## Caenorhabditis elegans Uncharacterized protein ZK632.2 (ZK632.2)

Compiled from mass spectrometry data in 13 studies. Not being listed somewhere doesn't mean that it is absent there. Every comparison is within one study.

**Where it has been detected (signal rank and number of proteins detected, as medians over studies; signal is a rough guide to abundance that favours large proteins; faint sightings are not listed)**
* embryo [no. 1100 of 1900 (1 study)]
* whole organism [no. 2800 of 4800 (4 studies, 2300 to 3600)]
* young adult [no. 3200 of 5200 (2 studies, 3000 to 3400)]
* whole body [no. 3200 of 5200 (3 studies, 3100 to 3800)]
* whole animal [no. 3300 of 5200 (2 studies, 3000 to 3600)]

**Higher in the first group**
* ufd-3 mutant vs wild type [whole Caenorhabditis elegans worms]: 1.7-fold (n=3)

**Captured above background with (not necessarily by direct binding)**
* DAF-16::TurboID pull-down in daf-2(e1370) vs control line pull-down [streptavidin pull-downs of biotinylated proteins from whole Caenorhabditis elegans animals]: 40-fold (n=3)